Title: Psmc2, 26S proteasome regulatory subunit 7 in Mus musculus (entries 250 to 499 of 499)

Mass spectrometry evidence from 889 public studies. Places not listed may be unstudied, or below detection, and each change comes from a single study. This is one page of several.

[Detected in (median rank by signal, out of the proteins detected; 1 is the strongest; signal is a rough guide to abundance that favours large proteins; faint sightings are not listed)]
kidney | #840 of 5100 (26 studies, middle half 720 to 950)
mammary tumor cells | #620 of 2800 (2 studies, 350 to 890)
forepaw | #700 of 3500 (1 study)
kidney tubules | #930 of 6100 (2 studies, 900 to 960)
frontal cortex | #880 of 5400 (2 studies, 550 to 1200)
blood basophils | #730 of 3700 (1 study)
hippocampal CA pyramidal cell layer | #740 of 3800 (1 study)
naive CD8+ T cells | #830 of 4700 (2 studies, 610 to 1000)
aorta | #720 of 3600 (5 studies, 310 to 840)
aortic arch | #530 of 1900 (2 studies, 230 to 830)
ear dermis | #530 of 2000 (1 study)
small intestine | #940 of 6000 (2 studies, 770 to 1100)
monocytic MDSCs | #520 of 1900 (1 study)
bone marrow inflammatory monocytes | #1000 of 6700 (1 study)
gonadal white adipocytes | #1100 of 7600 (1 study)
hippocampus | #800 of 4200 (43 studies, middle half 600 to 930)
skin | #640 of 2600 (4 studies, 530 to 680)
Hoxb8-derived neutrophils | #780 of 3900 (1 study)
hepatocellular carcinoma tumor | #410 of 1100 (1 study)
dentate gyrus granule cell layer | #760 of 3700 (1 study)
colon | #720 of 3300 (12 studies, middle half 620 to 770)
Y1 cells | #740 of 3400 (1 study)
2-cell embryo | #550 of 1800 (2 studies, 480 to 620)
glomerular endothelial cells | #810 of 4000 (1 study)
mesangial cells | #760 of 3500 (1 study)
triceps brachii muscle | #580 of 2000 (1 study)
brain | #860 of 4400 (46 studies, middle half 580 to 960)
heart | #780 of 3500 (34 studies, middle half 600 to 880)
splenic red pulp macrophages | #1100 of 6400 (1 study)
lineage-negative bone marrow cells | #850 of 4000 (1 study)
intestinal epithelial cells | #1200 of 7300 (1 study)
lacrimal gland | #520 of 1500 (1 study)
colon crypt stem cells | #550 of 1600 (1 study)
hippocampal slice culture | #580 of 1800 (1 study)
hypothalamus | #860 of 3900 (9 studies, middle half 710 to 1100)
3T3-L1 adipocytes | #750 of 3000 (1 study)
blood myeloid cells | #1100 of 6000 (1 study)
cecal submucosal edema | #640 of 2100 (1 study)
primary hepatocytes | #1000 of 4900 (2 studies, 740 to 1200)
spinal cord | #810 of 3300 (5 studies, 620 to 1000)
colon absorptive progenitor cells | #580 of 1600 (1 study)
subcutaneous white adipose tissue | #1100 of 6100 (3 studies, 920 to 1500)
tendon | #780 of 3000 (2 studies, 760 to 800)
astrocytes | #1200 of 6800 (2 studies, 1100 to 1300)
cortex | #940 of 4200 (3 studies, 760 to 1100)
hepatocytes | #920 of 3900 (5 studies, 340 to 1300)
cecum | #960 of 4200 (1 study)
retina | #820 of 3100 (15 studies, middle half 600 to 950)
cornea | #500 of 1100 (1 study)
cortical projection neurons | #560 of 1400 (1 study)
brown adipose tissue | #930 of 3800 (12 studies, middle half 850 to 1000)
colon enterocytes | #580 of 1500 (1 study)
tibialis anterior muscle | #670 of 2000 (3 studies, 370 to 790)
visceral adipose tissue | #1200 of 6300 (2 studies, 1000 to 1400)
rod photoreceptors | #500 of 1100 (1 study)
metaphase II oocytes | #620 of 1600 (1 study)
synovial fluid | #690 of 2000 (1 study)
brain endothelial cells | #1000 of 4300 (5 studies, 910 to 1100)
bone marrow-derived macrophages (Mus musculus with Mycobacterium avium) | #720 of 2100 (1 study)
trachea | #560 of 1300 (1 study)
colon secretory progenitor cells | #540 of 1100 (1 study)
dentate gyrus | #1000 of 3800 (2 studies, 530 to 1500)
muscle-tendon junction | #960 of 3400 (1 study)
saliva | #860 of 2700 (1 study)
cerebellum | #1100 of 4500 (10 studies, middle half 970 to 1200)
back skin dermis | #720 of 1900 (1 study)
LSK hematopoietic stem and progenitor cells | #650 of 1500 (1 study)
Purkinje cells | #860 of 2600 (1 study)
oocytes and preimplantation embryos | #860 of 2600 (1 study)
intestinal crypts | #1000 of 3800 (2 studies, 550 to 1500)
brainstem | #1200 of 5000 (2 studies, 780 to 1600)
subcutaneous adipose tissue | #1400 of 6200 (2 studies, 1000 to 1700)
splenic CD4+ T cells | #710 of 1700 (1 study)
quadriceps muscle | #1000 of 3100 (3 studies, 490 to 1600)
glomerulus | #1200 of 4200 (5 studies, 810 to 1400)
nucleus accumbens | #760 of 1700 (4 studies, 570 to 860)
suprachiasmatic nucleus | #730 of 1500 (1 study)
heart infarct border zone | #1000 of 2900 (1 study)
caudate putamen | #740 of 1500 (1 study)
medial forebrain bundle | #750 of 1500 (1 study)
cone photoreceptors | #660 of 1100 (1 study)
colon tuft cells | #570 of 830 (1 study)
motor cortex | #910 of 2100 (1 study)
blood plasma | #980 of 2400 (1 study)
intestinal crypt (Paneth cell-enriched) | #640 of 1000 (1 study)
intestinal villus | #670 of 1000 (1 study)
intestinal smooth muscle | #650 of 960 (1 study)
renal proximal tubule cells | #960 of 2000 (1 study)
cardiomyocytes | #930 of 1800 (3 studies, 470 to 930)
superior mesenteric artery | #1100 of 2400 (1 study)
kidney cortex | #930 of 1700 (2 studies, 880 to 980)
skeletal muscle fibers | #920 of 1700 (2 studies, 860 to 970)
aortic root | #1200 of 2400 (1 study)
circle of Willis | #1500 of 4000 (1 study)
medial prefrontal cortex | #1200 of 2400 (1 study)
kidney (Mus musculus with Mouse kidney parvovirus) | #1100 of 2100 (1 study)
type II pneumocytes | #1100 of 1600 (1 study)
cerebrospinal fluid | #1500 of 2800 (1 study)
cerebral microvessels | #1500 of 2300 (1 study)
liver-recruited macrophages | #2400 of 4600 (1 study)

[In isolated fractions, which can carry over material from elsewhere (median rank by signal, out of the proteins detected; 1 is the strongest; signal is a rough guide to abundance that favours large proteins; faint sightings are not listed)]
macrophages, ribosomes | #28 of 1400 (1 study)
C2C12 cells, nucleus | #160 of 5800 (1 study)
RAW264.7 osteoclast-like cells, extracellular vesicles | #61 of 610 (1 study)
embryonic stem cells, ribosome pellet | #73 of 730 (1 study)
neocortex, 80S ribosomes | #140 of 2200 (1 study)
embryonic stem cells, ribosome-associated proteins | #79 of 730 (1 study)
brain and spinal cord, myelin | #200 of 4400 (1 study)
small intestinal epithelial cells, cytosol | #210 of 4900 (1 study)
brain endothelial cells, extracellular vesicles | #240 of 4900 (1 study)
gastrocnemius muscle, soluble fraction | #230 of 4300 (1 study)
skeletal muscle, cytosol | #140 of 1500 (1 study)
embryonic tissues, ribosomes | #86 of 570 (1 study)
iKras PDAC cells, RNA-bound proteins (OOPS interface) | #200 of 2600 (1 study)
primary myoblasts, cytoplasm | #240 of 3800 (1 study)
TKE2 cells, extracellular vesicles | #140 of 1200 (1 study)
dermal microvascular endothelial cells, extracellular vesicles | #240 of 3300 (1 study)
hepatic stellate cells, cytosol | #240 of 3100 (1 study)
liver, post-nuclear supernatant | #280 of 3800 (1 study)
mesothelial cells, cytosol | #290 of 4200 (1 study)
MH-S cells, extracellular vesicles | #300 of 4300 (1 study)
embryonic stem cells, cytosol | #270 of 3300 (1 study)
cortical neurons, membranes | #210 of 1900 (1 study)
embryonic fibroblasts, cytoplasm | #220 of 2000 (1 study)
bone marrow, cytoplasm | #470 of 7300 (1 study)
astrocytes, culture medium | #320 of 3400 (1 study)
liver, extracellular vesicles | #200 of 1400 (1 study)
MC3T3-E1 cells, matrix vesicles | #230 of 1600 (1 study)
SCLC cells, extracellular vesicles | #280 of 2300 (1 study)
heart left ventricle, soluble fraction | #360 of 3800 (1 study)
striatum, extracellular vesicles | #170 of 790 (1 study)
stem cells, chromatin | #410 of 4300 (1 study)
neocortex, polysomes | #280 of 2000 (1 study)
testis, 80S ribosomes | #240 of 1400 (1 study)
hippocampus, cytosol | #570 of 7800 (1 study)
E0771 LM2 cells, plasma membrane | #380 of 3300 (1 study)
cerebral cortex, cytosol | #600 of 8200 (1 study)
cortical neuron soma, soma | #510 of 5800 (1 study)
C2C12 cells, cytoplasm | #560 of 6900 (1 study)
iKras PDAC cells, OOPS organic phase | #350 of 2600 (1 study)
liver, cytoplasm | #560 of 6600 (1 study)
embryonic fibroblasts, chromatin gradient fraction 2 | #310 of 1900 (1 study)
J774 macrophages, light membranes | #400 of 3100 (1 study)
embryonic fibroblasts, membranes | #440 of 3700 (1 study)
retina photoreceptor segments, photoreceptor segments | #410 of 3000 (1 study)
prostate dorsolateral lobe, extracellular matrix | #260 of 1200 (1 study)
pancreas, soluble fraction | #490 of 4000 (1 study)
cerebral cortex, synaptoneurosomes | #730 of 8600 (1 study)
T-cell blasts, exosomes | #480 of 3100 (1 study)
striatum, synaptosomes | #780 of 7800 (1 study)
liver, membranes | #520 of 3500 (1 study)
cortical neuron neurites, neurites | #630 of 4500 (1 study)
MIN6 cells, extracellular vesicles | #310 of 1100 (1 study)
cytotoxic T cells, extracellular vesicles | #390 of 1500 (1 study)
lung, extracellular vesicles | #540 of 2600 (1 study)
retina outer nuclear layer, outer nuclear layer | #590 of 3200 (1 study)
small intestinal epithelial cells, membranes | #840 of 6400 (1 study)
brain microvessels, microvascular fragments | #1000 of 9100 (1 study)
bone marrow neutrophils, neutrophil extracellular traps | #760 of 4600 (1 study)
heart, membranes | #710 of 3800 (2 studies, 630 to 790)
early differentiated embryonic stem cells, chromatin | #750 of 4200 (1 study)
GT1-7 cells, light organelle pellet | #690 of 3500 (1 study)
skeletal muscle, soluble fraction | #650 of 3100 (1 study)
liver, nucleus | #620 of 2800 (1 study)
GT1-7 cells, mitochondria | #700 of 3400 (1 study)
pancreatic cancer cells, culture medium | #630 of 2800 (1 study)
bone marrow neutrophils, neutrophil extracellular traps (Mus musculus with SFTS virus) | #780 of 4200 (1 study)
lung, nuclear extract | #1000 of 7400 (1 study)
brain endothelial cells, culture medium | #540 of 2000 (1 study)
skeletal muscle, insoluble fraction | #520 of 1800 (1 study)
epiblast stem cells, chromatin | #780 of 4000 (1 study)
induced regulatory T cells, cell surface | #620 of 2400 (1 study)
cerebral cortex, synaptosomes | #1000 of 6400 (2 studies, 710 to 1400)
liver, nuclear extract | #1100 of 6500 (1 study)
embryonic stem cells, mitotic chromosomes | #750 of 3100 (1 study)
cortical cultures, culture medium (Mus musculus with Human alphaherpesvirus 1) | #680 of 2600 (1 study)
frontal cortex, synaptosomes | #740 of 3000 (1 study)
9091 pancreatic cancer cells, culture medium | #720 of 2700 (1 study)
T-cell blasts, T-cell immunological synaptosomes | #800 of 3300 (1 study)
bone marrow-derived dendritic cells, phagosomes | #680 of 2300 (1 study)
retina, membranes | #920 of 4200 (1 study)
intestinal organoids, mitochondria | #750 of 2700 (1 study)
embryonic stem cells, nucleus | #1100 of 5400 (2 studies, 530 to 1600)
tail tendon, soluble fraction | #740 of 2600 (1 study)
mesothelial cells, membranes | #1100 of 6000 (1 study)
8661 pancreatic cancer cells, culture medium | #760 of 2600 (1 study)
cancer-associated fibroblasts, culture medium | #870 of 3400 (1 study)
hippocampus, synaptosomes | #1100 of 5000 (3 studies, 700 to 1600)
hepatic stellate cells, membranes | #980 of 3900 (1 study)
gonadal white adipocytes, culture medium | #1300 of 6900 (1 study)
pluripotent stem cells, chromatin | #1200 of 5600 (1 study)
embryonic stem cells, chromatin | #1300 of 5700 (2 studies, 740 to 1800)
spinal cord, insoluble fraction | #1100 of 3800 (1 study)
kidney, nuclear extract | #1600 of 7200 (1 study)
brain, synaptoneurosomes | #1300 of 4300 (1 study)
bone marrow, membranes | #1900 of 8500 (1 study)

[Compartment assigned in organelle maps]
proteasome | kidney, liver, tibialis anterior muscle, E14TG2a cells
cytosol | RAW264.7 cells

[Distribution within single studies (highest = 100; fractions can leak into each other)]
thymus 100, spleen 66, lung 32, kidney 3
skeletal muscle 100, liver 98, spleen 74, gonadal adipose tissue 71, down to small intestine 35
sciatic nerve 100, paw skin 74, dorsal root ganglion 49, dorsal spinal cord 38
fractions of neural stem cells: cytosol 100, whole 54, nucleus 12
fractions of 4T1 cells: small extracellular vesicles 100, large extracellular vesicles 68, blebbisomes 53, 2800 g pellet 40, down to motile vesicles 4

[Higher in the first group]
LPS + IL-4 stimulation vs naive, in primary B cells from mouse lymph nodes, activated in culture: 1.6× (n=3)
activated vs naive, in primary B cells from mouse lymph nodes: 2.2× (n=3)
LPS and IL-4 (24 h) vs naive, in CD19+ B cells sorted from lymph nodes of adult C57BL/6 mice: 1.5× (n=3)
anti-IgM (40 h) vs naive, in B cells purified from lymph nodes of adult C57BL/6 mice: 1.7× (n=3)
anti-IgM + anti-CD40 (40 h) vs naive, in B cells purified from lymph nodes of adult C57BL/6 mice: 1.9× (n=3)
anti-IgM + anti-CD40 + IL-4 (40 h) vs naive, in B cells purified from lymph nodes of adult C57BL/6 mice: 1.9× (n=3)
anti-IgM + IL-4 (40 h) vs naive, in B cells purified from lymph nodes of adult C57BL/6 mice: 1.6× (n=3)
LPS (24 h) vs untreated, wild type, in bone marrow-derived macrophages from mice: 1.6× (n=3)
24 h anti-CD3/CD28 activation vs resting, wild type, in naive CD4 T cells sorted from lymph nodes of mice: 1.7× (n=3)
4 weeks high-fat diet then 4 weeks chow vs 8 weeks regular chow, in epididymal visceral white adipose tissue of mice: 1.6× (n=5)
medium from Atg7 knockout adipocytes vs medium from wild type adipocytes, both on high-fat diet, in medium conditioned for 24 h by gonadal white adipose tissue adipocytes from high-fat-diet-fed mice: 1.6× (n=4)
24 h activation with anti-CD3/CD28 vs resting, young mice, in naive CD4+ T cells purified from spleens of mice: 1.6× (n=3)
24 h 2D culture of primary hepatocytes vs whole liver, in primary hepatocytes isolated from liver of adult male C57BL/6NTac mice and 2D-cultured vs liver of adult male C57BL/6NTac mice: 1.8× (n=8)
IFN-γ activation vs resting, in phagosomes isolated from RAW264.7 mouse macrophages: 2× (n=3)
activated (CD11a-positive) vs control (CD11a-negative) CD4+ T cells, in P2rx7 knockout mice, in flow-sorted splenic CD4+ T cells from Plasmodium chabaudi-infected mice at day 6 of infection: 1.6× (n=3)

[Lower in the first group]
aged vs postnatal day 25, in brain of mice: 2.3× (n=3)
12 weeks high-fat diet vs chow diet, in wild type, in brown adipose tissue of mice: 1.4× (n=4)
Dmxl1 and Dmxl2 double knockout vs control sgRNA, in conditioned Opti-MEM medium (secretome) of doxycycline-induced Cas9 mouse embryonic fibroblasts: 2.2× (n=5)
DEN-induced tumor vs saline-treated liver, in mitochondria isolated from liver of adult C3H/HeJ mice: 2.8× (n=8)
DEN-induced tumor vs nontumor tissue of DEN-treated mice, in mitochondria isolated from liver of adult C3H/HeJ mice: 2.4× (n=9)
day 21 vs day 7 of osteogenic differentiation, in matrix vesicles isolated from extracellular matrix of MC3T3-E1 mouse osteoblast cultures: 2.4× (n=3)

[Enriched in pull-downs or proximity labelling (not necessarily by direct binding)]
anti-EZH2 pull-down vs IgG control, in immunoprecipitates from the cytoplasmic fraction of mouse B16 melanoma cells: 2.4× (n=3)
anti-mVenus IP of CPEB1-mVenus vs IgG control IP, in immunoprecipitates from mouse C2C12 myoblasts transfected with CPEB1-mVenus: quantified only in WT CPEB1 IP (n=2)
CD2-OST pull-down vs untagged wild-type control, non-stimulated, in Strep-Tactin pull-downs from primary CD4+ T cells of mice: 2.2× (n=3)
wild-type bait pull-down vs control pull-down, in affinity pull-downs from cultured mouse cells: 2× (n=3)
TUBA4A pull-down vs GFP alone, in affinity pull-downs from cultured mouse cells: 2.9× (n=8)
AMPK-alpha pull-down vs normal IgG pull-down, after sham injury, in immunoprecipitates from lysed sciatic dorsal root ganglia of adult mice: 52× (n=2)
AMPK-alpha pull-down vs normal IgG pull-down, after sciatic nerve axotomy, in immunoprecipitates from lysed sciatic dorsal root ganglia of adult mice: 75× (n=2)
FLAG-Eif4a2 PTC pull-down vs empty FLAG vector, in anti-FLAG pull-downs from Eif4a2-knockout mouse embryonic stem cells: 11× (n=3)
RACK2 pull-down vs beads without RACK2, in pull-downs with avidin beads from mouse liver lysate: 3.3× (n=2)
HA-FLAG-CCNF pull-down vs HA-FLAG-TBC1D7 pull-down, in anti-HA pull-downs from mouse N2a cells stably expressing HA-FLAG-tagged proteins: 2.4× (n=3)
R3 peptide pull-down vs A3 control peptide pull-down, in pull-downs with biotinylated peptides from sciatic nerve axoplasm of mice: 17× (n=3)
R4 peptide pull-down vs N4 control peptide pull-down, in pull-downs with biotinylated peptides from sciatic nerve axoplasm of mice: quantified only in R4 peptide (n=3)

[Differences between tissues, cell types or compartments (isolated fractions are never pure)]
MoVes vs small EVs, in extracellular vesicles from mouse 4T1 breast cancer cells: 20× lower (n=3)
MoVes vs large EVs, in extracellular vesicles from mouse 4T1 breast cancer cells: 17× lower (n=3)
pericentric heterochromatin vs whole nuclei, brain, in Mus musculus brain: quantified only in brain nuclei (n=3)
brain capillary fraction vs whole brain lysate, in Mus musculus: 2.9× lower (n=4)
cerebellum vs hippocampus, males, in Mus musculus synaptic membranes: 2× higher (n=4)
kidney vs liver, ZT4, in Mus musculus nuclear extract: 1.9× lower (n=3)
abscess vs cortex, 4 days post infection, in Mus musculus: 2.2× higher (n=3)
liver vs brain, in Mus musculus: 1.4× higher (n=2)
pericentric heterochromatin vs whole nuclei, liver, in Mus musculus liver: 87× lower (n=3)
liver vs brain, in Mus musculus: 1.7× higher (n=2)
lung vs kidney, in Mus musculus: 9.2× higher (n=3)
nucleus vs whole cell input, in mouse neural stem cells: 4.4× lower (n=4)
nucleus vs cytosol, in mouse neural stem cells: 8.3× lower (n=4)
outer nuclear layer vs photoreceptor segments, in control mice, in Mus musculus: 1.7× lower (n=6)
TIS vs parental cell lysate, in Mus musculus T-cell blasts: 3× lower (n=3)